## Plekhg2 (Pleckstrin homology domain-containing family G member 2) in Mus musculus

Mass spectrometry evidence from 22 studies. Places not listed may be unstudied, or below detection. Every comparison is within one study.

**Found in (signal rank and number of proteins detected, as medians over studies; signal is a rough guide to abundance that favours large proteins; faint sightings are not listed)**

NIH-3T3 cells; rank 2900 of 6800 (1 study)
cortical astrocytes; rank 2900 of 6500 (1 study)
glomerulus; rank 3400 of 6200 (2 studies, 2700 to 4100)
glomeruli; rank 4700 of 9700 (1 study)
B cells; rank 4400 of 7500 (1 study)
fibroblasts; rank 4800 of 7900 (1 study)
spinal cord stem cell cultures; rank 5100 of 7700 (1 study)
embryonic fibroblasts; rank 5300 of 7800 (2 studies, 4500 to 6100)

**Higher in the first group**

50 nM rapamycin (40 h) vs DMSO in Ctu1 knockout cells [mouse EPP2 pancreatic cancer cells with doxycycline-induced Cas9]: 1.6x (n=5)
50 nM rapamycin (40 h) vs DMSO in Elp3 knockout cells [mouse EPP2 pancreatic cancer cells with doxycycline-induced Cas9]: 1.8x (n=5)
proximal tubule megalin deletion vs Cre-negative control, before cardiac arrest and CPR [24 h urine collections from adult LRP2(fl/fl);apoE-Cre mice]: quantified only in Megalin-deficient before (n=2)

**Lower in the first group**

TLR9 ligand added vs none, in wild-type B cells stimulated with anti-IgM and anti-CD40 [splenic CD23+ B cells from mice, purified and stimulated in vitro]: 1.4x (n=4)
anti-CD40 (40 h) vs naive [B cells purified from lymph nodes of adult C57BL/6 mice]: 2.3x (n=3)
anti-IgM (40 h) vs naive [B cells purified from lymph nodes of adult C57BL/6 mice]: 2.5x (n=3)
anti-IgM + anti-CD40 + IL-4 (40 h) vs naive [B cells purified from lymph nodes of adult C57BL/6 mice]: 1.9x (n=3)
anti-IgM + IL-4 (40 h) vs naive [B cells purified from lymph nodes of adult C57BL/6 mice]: 1.6x (n=3)
LPS plus dexamethasone vs LPS alone (24 h) [bone marrow-derived macrophages differentiated in vitro with M-CSF from C57BL/6J mice]: 3.2x (n=4)
FOXK1 overexpression vs empty vector, both activated with CD3/CD28 for 48 h [primary CD4+ T cells from mice transduced with a Foxk1 vector vs primary CD4+ T cells from mice transduced with an empty vector]: 2.2x (n=4)
CD3/CD28 activation for 48 h vs non-stimulated, empty vector [primary CD4+ T cells from mice transduced with an empty vector]: 1.8x (n=4)
spared nerve injury vs sham surgery, 14 days after [sciatic nerve of 4-week-old male mice]: 1.5x (n=6)
zygotene vs leptotene spermatocytes [sorted male germ cells from mouse testis]: 4x (n=3)

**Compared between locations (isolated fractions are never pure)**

GFP-positive interneurons vs GFP-negative cells, both sham [Mus musculus]: 4.8x higher (n=6)

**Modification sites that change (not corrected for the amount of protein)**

S1277 phosphorylation (Q6KAU7): TNF vs untreated, both insulin-stimulated [mouse 3T3-L1 adipocytes differentiated in culture]: 1.6x higher (n=4)
S1277 phosphorylation (Q6KAU7): 72 h of epiblast-like cell induction vs untreated [mouse embryonic stem cells (E14TG2a) differentiated towards epiblast-like cells]: 5.9x higher (n=4)
S1277 phosphorylation (Q6KAU7): Fgfr2 lacking exon 18 vs full-length Fgfr2 [mouse NMuMG mammary epithelial cells stably expressing the indicated construct]: 1.5x lower (n=4)
S478 phosphorylation (Q6KAU7): pilocarpine-induced status epilepticus vs mock treatment, both 24 h after, diazepam given to both [hippocampus of adult male C57BL/6N mice]: 1.3x higher (n=4)
T1215 phosphorylation (Q6KAU7): Fgfr2 lacking exon 18 vs full-length Fgfr2 [mouse NMuMG mammary epithelial cells stably expressing the indicated construct]: quantified only in Fgfr2-FL (n=4)